== Proteins in small extracellular vesicles from human cytomegalovirus-infected first-trimester cytotrophoblast cells (HIPEC) [1-206 of 2273] ==

HIPEC cells, an immortalized human cytotrophoblast line from first-trimester placenta, were infected with the endotheliotropic VHL/E strain of human cytomegalovirus. Small extracellular vesicles were purified from the medium collected 48 to 72 hours after infection, using ultracentrifugation and a density gradient. Cytomegalovirus is the virus most often transmitted to the fetus in utero, and placental vesicles are thought to carry signals between mother and fetus.

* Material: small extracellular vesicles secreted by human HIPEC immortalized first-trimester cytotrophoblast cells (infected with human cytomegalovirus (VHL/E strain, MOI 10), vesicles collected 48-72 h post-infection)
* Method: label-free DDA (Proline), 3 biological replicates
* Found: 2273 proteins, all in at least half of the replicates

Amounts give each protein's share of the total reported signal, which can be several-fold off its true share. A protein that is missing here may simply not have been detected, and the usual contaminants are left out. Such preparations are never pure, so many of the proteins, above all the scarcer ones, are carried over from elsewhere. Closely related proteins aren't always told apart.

ANXA2 (Annexin A2): 5.2%, annotated in: secreted and extracellular space; GCN1 (Stalled ribosome sensor GCN1): 3.2%, annotated in: cytoplasm; HSPA8 (Heat shock cognate 71 kDa protein): 3%, annotated in: cytoplasm and melanosome; PDCD6IP (Programmed cell death 6-interacting protein): 2.6%, annotated in: cytoplasm and cytosol; PABPC1 (Polyadenylate-binding protein 1): 1.5%, annotated in: cytoplasm and stress granule; SDCBP (Syntenin-1): 1.4%, annotated in: cell junction and focal adhesion; EEF1A1 (Elongation factor 1-alpha 1): 1.4%, annotated in: cytoplasm and nucleus; PPIA (Peptidyl-prolyl cis-trans isomerase A): 1.3%, annotated in: cytoplasm and secreted; CLTC (Clathrin heavy chain 1): 1.3%, annotated in: cytoplasmic vesicle membrane and membrane.
GAPDH (Glyceraldehyde-3-phosphate dehydrogenase): 1.1%, annotated in: cytoplasm and cytosol; ANXA6 (Annexin A6): 1.1%, annotated in: cytoplasm and melanosome; MYO1C (Unconventional myosin-Ic): 1.1%, annotated in: cytoplasm and nucleus; EEF2 (Elongation factor 2): 0.97%, annotated in: cytoplasm and nucleus; ANXA1 (Annexin A1): 0.8%, annotated in: nucleus and cytoplasm; FLNA (Filamin-A): 0.73%, annotated in: cytoplasm and cell cortex; ITGB1 (Integrin beta-1): 0.73%, annotated in: cell membrane and cell projection; ENO1 (Alpha-enolase): 0.65%, annotated in: cytoplasm and cell membrane; MYH9 (Myosin-9): 0.61%, annotated in: cytoplasm and cytoskeleton.
HSP90AA1 (Heat shock protein HSP 90-alpha): 0.61%, annotated in: nucleus and cytoplasm; EHD2 (EH domain-containing protein 2): 0.59%, annotated in: cell membrane and membrane; MSN (Moesin): 0.58%, annotated in: cell membrane and cytoplasm; TLN1 (Talin-1): 0.58%, annotated in: cell projection and ruffle membrane; ACLY (ATP-citrate synthase): 0.56%, annotated in: cytoplasm and cytosol; CFL1 (Cofilin-1): 0.55%, annotated in: nucleus and cytoplasm; ATP1A1 (Sodium/potassium-transporting ATPase subunit alpha-1): 0.53%, annotated in: cell membrane and basolateral cell membrane; DYNC1H1 (Cytoplasmic dynein 1 heavy chain 1): 0.52%, annotated in: cytoplasm and cytoskeleton; HSP90AB1 (Heat shock protein HSP 90-beta): 0.51%, annotated in: cytoplasm and melanosome.
VCL (Vinculin): 0.5%, annotated in: cell membrane and cell junction; IQGAP1 (Ras GTPase-activating-like protein IQGAP1): 0.5%, annotated in: cell membrane and nucleus; ANXA5 (Annexin A5): 0.5%; pp65 (tegument protein pp65) from Human betaherpesvirus 5: 0.49%; PRDX1 (Peroxiredoxin-1): 0.47%, annotated in: cytoplasm and melanosome; PKM (Pyruvate kinase PKM): 0.47%, annotated in: cytoplasm and nucleus; PFN1 (Profilin-1): 0.43%, annotated in: cytoplasm and cytoskeleton; VCP (Transitional endoplasmic reticulum ATPase): 0.43%, annotated in: cytoplasm and cytosol; YWHAZ (14-3-3 protein zeta/delta): 0.39%, annotated in: cytoplasm and melanosome.
VIM (Vimentin): 0.38%, annotated in: cytoplasm and cytoskeleton; WDR1 (WD repeat-containing protein 1): 0.37%, annotated in: cytoplasm and cytoskeleton; RAN (GTP-binding nuclear protein Ran): 0.37%, annotated in: nucleus and cytoplasm; LDHB (L-lactate dehydrogenase B chain): 0.36%, annotated in: cytoplasm and mitochondrion; YWHAE (14-3-3 protein epsilon): 0.36%, annotated in: nucleus and cytoplasm; FLNC (Filamin-C): 0.35%, annotated in: cytoplasm and membrane; HSPA5 (78 kDa glucose-regulated protein): 0.35%; EIF4A1 (Eukaryotic initiation factor 4A-I): 0.34%, annotated in: cytoplasm and perinuclear region; EEF1G (Elongation factor 1-gamma): 0.33%.
ALDOA (Fructose-bisphosphate aldolase A): 0.33%, annotated in: cytoplasm and myofibril; TSG101 (Tumor susceptibility gene 101 protein): 0.32%, annotated in: cytoplasm and early endosome membrane; TAGLN (Transgelin): 0.31%, annotated in: cytoplasm; CHMP4B (Charged multivesicular body protein 4b): 0.31%, annotated in: cytoplasm and cytosol; TUBB (Tubulin beta chain): 0.3%, annotated in: cytoplasm and cytoskeleton; EHD1 (EH domain-containing protein 1): 0.3%, annotated in: recycling endosome membrane and early endosome membrane; PABPC4 (Polyadenylate-binding protein 4): 0.29%, annotated in: cytoplasm; EIF3M (Eukaryotic translation initiation factor 3 subunit M): 0.28%, annotated in: cytoplasm; KPNB1 (Importin subunit beta-1): 0.28%, annotated in: cytoplasm and nucleus.
RPS3 (Small ribosomal subunit protein uS3): 0.28%, annotated in: cytoplasm and nucleus; RPS4X (Small ribosomal subunit protein eS4, X isoform): 0.27%, annotated in: cytoplasm and nucleus; TPI1 (Triosephosphate isomerase): 0.27%, annotated in: cytoplasm; ACTN1 (Alpha-actinin-1): 0.26%, annotated in: cytoplasm and cytoskeleton; MFGE8 (Lactadherin): 0.25%, annotated in: membrane and secreted; HSPA6 (Heat shock 70 kDa protein 6): 0.25%; H4C1 (Histone H4): 0.25%, annotated in: nucleus and chromosome; KIF23 (Kinesin-like protein KIF23): 0.23%, annotated in: nucleus and cytoplasm; PCBP2 (Poly(rC)-binding protein 2): 0.23%, annotated in: nucleus and cytoplasm.
DNAJA1 (DnaJ homolog subfamily A member 1): 0.23%, annotated in: membrane and cytoplasm; CCT3 (T-complex protein 1 subunit gamma): 0.23%, annotated in: cytoplasm; HNRNPU (Heterogeneous nuclear ribonucleoprotein U): 0.23%, annotated in: nucleus and chromosome; CDC42 (Cell division control protein 42 homolog): 0.22%, annotated in: cell membrane and cytoplasm; GLRX3 (Glutaredoxin-3): 0.22%, annotated in: cytoplasm and cytosol; RACK1 (Small ribosomal subunit protein RACK1): 0.22%, annotated in: cell membrane and cytoplasm; CCT8 (T-complex protein 1 subunit theta): 0.22%, annotated in: cytoplasm and cytoskeleton; CCT7 (T-complex protein 1 subunit eta): 0.22%, annotated in: cytoplasm; GNB1 (Guanine nucleotide-binding protein G(I)/G(S)/G(T) subunit beta-1): 0.22%.
DNAJA2 (DnaJ homolog subfamily A member 2): 0.22%, annotated in: membrane; CLIC4 (Chloride intracellular channel protein 4): 0.22%, annotated in: cytoplasm and cytoskeleton; CCT4 (T-complex protein 1 subunit delta): 0.22%, annotated in: cytoplasm and melanosome; ITGB3 (Integrin beta-3): 0.21%, annotated in: cell membrane and cell projection; CALR (Calreticulin): 0.21%, annotated in: endoplasmic reticulum and cytoplasm; CCT2 (T-complex protein 1 subunit beta): 0.21%, annotated in: cytoplasm; SH3GL1 (Endophilin-A2): 0.21%, annotated in: cytoplasm and early endosome membrane; AHNAK (Neuroblast differentiation-associated protein AHNAK): 0.2%, annotated in: nucleus; HNRNPA1 (Heterogeneous nuclear ribonucleoprotein A1): 0.2%, annotated in: nucleus and cytoplasm.
PACSIN2 (Protein kinase C and casein kinase substrate in neurons protein 2): 0.2%, annotated in: cytoplasm and cytoskeleton; HNRNPK (Heterogeneous nuclear ribonucleoprotein K): 0.2%, annotated in: cytoplasm and nucleus; DDX3X (ATP-dependent RNA helicase DDX3X): 0.2%, annotated in: cell membrane and nucleus; PGK1 (Phosphoglycerate kinase 1): 0.2%, annotated in: cytoplasm and cytosol; RPSA (Small ribosomal subunit protein uS2): 0.2%, annotated in: cell membrane and cytoplasm; GSN (Gelsolin): 0.2%, annotated in: cytoplasm and cytoskeleton; ACTN4 (Alpha-actinin-4): 0.19%, annotated in: nucleus and cytoplasm; RAB7A (Ras-related protein Rab-7a): 0.19%, annotated in: cytoplasmic vesicle and phagosome membrane; HSPA2 (Heat shock-related 70 kDa protein 2): 0.19%, annotated in: cytoplasm and cytoskeleton.
STIP1 (Stress-induced-phosphoprotein 1): 0.19%, annotated in: cytoplasm and nucleus; CCT6A (T-complex protein 1 subunit zeta): 0.19%, annotated in: cytoplasm; GSTP1 (Glutathione S-transferase P): 0.19%, annotated in: cytoplasm and mitochondrion; TCP1 (T-complex protein 1 subunit alpha): 0.18%, annotated in: cytoplasm and cytosol; RAC1 (Ras-related C3 botulinum toxin substrate 1): 0.18%, annotated in: cell membrane and melanosome; AHCY (Adenosylhomocysteinase): 0.18%, annotated in: cytoplasm and melanosome; RAB35 (Ras-related protein Rab-35): 0.18%, annotated in: cell membrane and membrane; PGAM1 (Phosphoglycerate mutase 1): 0.17%; RPS3A (Small ribosomal subunit protein eS1): 0.17%, annotated in: cytoplasm and nucleus.
PDIA3 (Protein disulfide-isomerase A3): 0.17%, annotated in: endoplasmic reticulum and melanosome; EIF5A (Eukaryotic translation initiation factor 5A-1): 0.17%, annotated in: cytoplasm and nucleus; FLNB (Filamin-B): 0.17%, annotated in: cytoplasm and cell cortex; TUBA4A (Tubulin alpha-4A chain): 0.17%, annotated in: cytoplasm and cytoskeleton; HSP90B1 (Endoplasmin): 0.17%, annotated in: endoplasmic reticulum and sarcoplasmic reticulum lumen; MYL6 (Myosin light polypeptide 6): 0.17%; ATP5F1A (ATP synthase F(1) complex subunit alpha, mitochondrial): 0.17%, annotated in: mitochondrion and cell membrane; DSTN (Destrin): 0.16%; RPS11 (Small ribosomal subunit protein uS17): 0.16%, annotated in: cytoplasm and nucleus.
CCT5 (T-complex protein 1 subunit epsilon): 0.16%, annotated in: cytoplasm and cytoskeleton; RPL3 (Large ribosomal subunit protein uL3): 0.16%, annotated in: nucleus and nucleolus; RPL7A (Large ribosomal subunit protein eL8): 0.16%, annotated in: cytoplasm; ATP5F1B (ATP synthase F(1) complex subunit beta, mitochondrial): 0.16%, annotated in: mitochondrion; RACGAP1 (Rac GTPase-activating protein 1): 0.16%, annotated in: nucleus and cytoplasm; PCLO (Protein piccolo): 0.16%, annotated in: presynaptic active zone; RPLP0 (Large ribosomal subunit protein uL10): 0.15%, annotated in: nucleus and cytoplasm; HSPA4 (Heat shock 70 kDa protein 4): 0.15%, annotated in: cytoplasm; RRAS2 (Ras-related protein R-Ras2): 0.15%, annotated in: cell membrane and Golgi.
TPM4 (Tropomyosin alpha-4 chain): 0.15%, annotated in: cytoplasm and cytoskeleton; CSE1L (Exportin-2): 0.15%, annotated in: cytoplasm and nucleus; FN1 (Fibronectin): 0.15%, annotated in: secreted and extracellular space; CAV1 (Caveolin-1): 0.15%, annotated in: Golgi and cell membrane; SLC3A2 (Amino acid transporter heavy chain SLC3A2): 0.15%, annotated in: apical cell membrane and cell membrane; EIF4A3 (Eukaryotic initiation factor 4A-III): 0.15%, annotated in: nucleus and cytoplasm; RPS16 (Small ribosomal subunit protein uS9): 0.15%, annotated in: cytoplasm and nucleus; ADAM10 (Disintegrin and metalloproteinase domain-containing protein 10): 0.15%, annotated in: cell membrane and Golgi; MYH10 (Myosin-10): 0.15%, annotated in: cell projection and lamellipodium.
FSCN1 (Fascin): 0.14%, annotated in: cytoplasm and cytosol; TSPAN4 (Tetraspanin-4): 0.14%, annotated in: cell membrane; MC (major capsid protein) from Human betaherpesvirus 5: 0.14%; PACSIN3 (Protein kinase C and casein kinase substrate in neurons protein 3): 0.14%, annotated in: cytoplasm and cell membrane; CD9 (CD9 antigen): 0.14%, annotated in: cell membrane and membrane; CHMP2A (Charged multivesicular body protein 2a): 0.13%, annotated in: late endosome membrane and nucleus; APOE (Apolipoprotein E): 0.13%, annotated in: secreted and extracellular space; PSMD2 (26S proteasome non-ATPase regulatory subunit 2): 0.13%; CLIC1 (Chloride intracellular channel protein 1): 0.13%, annotated in: nucleus and cytoplasm.
DDX39B (Spliceosome RNA helicase DDX39B): 0.13%, annotated in: nucleus and cytoplasm; IST1 (IST1 homolog): 0.13%, annotated in: cytoplasmic vesicle and cytoplasm; CEP55 (Centrosomal protein of 55 kDa): 0.13%, annotated in: cytoplasm and cytoskeleton; JUP (Junction plakoglobin): 0.13%, annotated in: cell junction and adherens junction; PSMD3 (26S proteasome non-ATPase regulatory subunit 3): 0.13%; EPHA2 (Ephrin type-A receptor 2): 0.13%, annotated in: cell membrane and cell projection; GDI2 (Rab GDP dissociation inhibitor beta): 0.13%, annotated in: cytoplasm and membrane; CFL2 (Cofilin-2): 0.13%, annotated in: nucleus and cytoplasm; LMNA (Prelamin-A/C): 0.13%, annotated in: nucleus and nucleoplasm.
MYO1B (Unconventional myosin-Ib): 0.12%; RPN1 (Dolichyl-diphosphooligosaccharide--protein glycosyltransferase subunit 1): 0.12%, annotated in: endoplasmic reticulum and melanosome; TPT1 (Translationally-controlled tumor protein): 0.12%, annotated in: cytoplasm; CD44 (CD44 antigen): 0.12%, annotated in: cell membrane and cell projection; ACTB (Actin, cytoplasmic 1): 0.12%, annotated in: cytoplasm and cytoskeleton; ANXA11 (Annexin A11): 0.12%, annotated in: cytoplasm and melanosome; TAGLN2 (Transgelin-2): 0.12%; ARF6 (ADP-ribosylation factor 6): 0.12%, annotated in: cytoplasm and cytosol; SERPINH1 (Serpin H1): 0.12%, annotated in: endoplasmic reticulum.
HSPD1 (60 kDa heat shock protein, mitochondrial): 0.12%, annotated in: mitochondrion; MYOF (Myoferlin): 0.12%, annotated in: cell membrane and nucleus; RPL6 (Large ribosomal subunit protein eL6): 0.12%, annotated in: cytoplasm and cytosol; FARP1 (FERM, ARHGEF and pleckstrin domain-containing protein 1): 0.12%, annotated in: cell membrane and synapse; GLIPR2 (Golgi-associated plant pathogenesis-related protein 1): 0.12%, annotated in: Golgi; ITGAV (Integrin alpha-V): 0.12%, annotated in: cell membrane and cell junction; PCBP1 (Poly(rC)-binding protein 1): 0.12%, annotated in: nucleus and cytoplasm; TUBB8 (Tubulin beta-8 chain): 0.12%, annotated in: cytoplasm and cytoskeleton; GNAI2 (Guanine nucleotide-binding protein G(i) subunit alpha-2): 0.11%, annotated in: cytoplasm and cytoskeleton.
ITCH (E3 ubiquitin-protein ligase Itchy homolog): 0.11%, annotated in: cell membrane and cytoplasm; CHMP1A (Charged multivesicular body protein 1a): 0.11%, annotated in: cytoplasm and endosome membrane; CKB (Creatine kinase B-type): 0.11%, annotated in: cytoplasm and cytosol; pp150 (tegument protein pp150) from Human betaherpesvirus 5: 0.11%; UPF1 (Regulator of nonsense transcripts 1): 0.11%, annotated in: cytoplasm and p-body; PSMD1 (26S proteasome non-ATPase regulatory subunit 1): 0.11%; HSPG2 (Basement membrane-specific heparan sulfate proteoglycan core protein): 0.11%, annotated in: secreted and extracellular space; CAPZB (F-actin-capping protein subunit beta): 0.11%, annotated in: cytoplasm and cytoskeleton; C3 (Complement C3): 0.11%, annotated in: secreted and cell surface.
STXBP3 (Syntaxin-binding protein 3): 0.11%, annotated in: cytoplasm and cytosol; RPL8 (Large ribosomal subunit protein uL2): 0.11%, annotated in: cytoplasm; AP2B1 (AP-2 complex subunit beta): 0.11%, annotated in: cell membrane and membrane; ACTR3 (Actin-related protein 3): 0.11%, annotated in: cytoplasm and cytoskeleton; NME2 (Nucleoside diphosphate kinase B): 0.11%, annotated in: cytoplasm and cell projection; S100A10 (Protein S100-A10): 0.11%; RDX (Radixin): 0.11%, annotated in: cell membrane and cytoplasm; PSMD11 (26S proteasome non-ATPase regulatory subunit 11): 0.11%, annotated in: nucleus and cytoplasm; ANXA4 (Annexin A4): 0.11%, annotated in: zymogen granule membrane.
CANX (Calnexin): 0.11%, annotated in: endoplasmic reticulum and mitochondrion; PPP2R1A (Serine/threonine-protein phosphatase 2A 65 kDa regulatory subunit A alpha isoform): 0.11%, annotated in: cytoplasm and nucleus; ST13 (Hsc70-interacting protein): 0.11%, annotated in: cytoplasm; RPS8 (Small ribosomal subunit protein eS8): 0.11%, annotated in: cytoplasm and membrane; GARS1 (Glycine--tRNA ligase): 0.1%, annotated in: cytoplasm and cell projection; YWHAH (14-3-3 protein eta): 0.1%; RUVBL2 (RuvB-like 2): 0.1%, annotated in: nucleus and nucleoplasm; EHD4 (EH domain-containing protein 4): 0.1%, annotated in: early endosome membrane and recycling endosome membrane; CTNNA1 (Catenin alpha-1): 0.1%, annotated in: cytoplasm and cytoskeleton.
RPL10 (Large ribosomal subunit protein uL16): 0.1%, annotated in: cytoplasm; COPA (Coatomer subunit alpha): 0.1%, annotated in: cytoplasm and Golgi; PA2G4 (Proliferation-associated protein 2G4): 0.099%, annotated in: cytoplasm and nucleus; P4HB (Protein disulfide-isomerase): 0.099%, annotated in: endoplasmic reticulum and melanosome; GNAS (Guanine nucleotide-binding protein G(s) subunit alpha isoforms XLas): 0.098%, annotated in: cell membrane and apical cell membrane; PHGDH (D-3-phosphoglycerate dehydrogenase): 0.098%; ATP2A2 (Sarcoplasmic/endoplasmic reticulum calcium ATPase 2): 0.098%, annotated in: endoplasmic reticulum and sarcoplasmic reticulum membrane; RPS7 (Small ribosomal subunit protein eS7): 0.098%, annotated in: cytoplasm and cytoskeleton; PLXNB2 (Plexin-B2): 0.097%, annotated in: cell membrane.
RPS13 (Small ribosomal subunit protein uS15): 0.096%, annotated in: cytoplasm and nucleus; AARS1 (Alanine--tRNA ligase, cytoplasmic): 0.095%, annotated in: cytoplasm and nucleus; VPS4A (Vacuolar protein sorting-associated protein 4A): 0.095%, annotated in: late endosome membrane and midbody; RAB2A (Ras-related protein Rab-2A): 0.095%, annotated in: endoplasmic reticulum and melanosome; RPS9 (Small ribosomal subunit protein uS4): 0.094%, annotated in: cytoplasm and nucleus; ANXA3 (Annexin A3): 0.094%; RUVBL1 (RuvB-like 1): 0.094%, annotated in: nucleus and nucleoplasm; FERMT2 (Fermitin family homolog 2): 0.093%, annotated in: cytoplasm and cell cortex.

Alongside typical vesicle proteins such as ALIX (PDCD6IP), syntenin-1 and annexins, the viral tegument phosphoprotein pp65 ranks among the most abundant proteins. The study found no infectious virus and no virus-like particles in these preparations, although viral structural proteins were detected.